SM 43:2;2O

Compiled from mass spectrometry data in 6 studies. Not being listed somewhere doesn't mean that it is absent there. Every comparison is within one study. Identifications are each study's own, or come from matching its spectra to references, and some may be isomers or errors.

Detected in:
liver (Mus musculus); 2 studies
whole body (Haemonchus contortus); 1 study
adipose tissue (Mus musculus); 1 study
heart (Mus musculus); 1 study
lung (Mus musculus); 1 study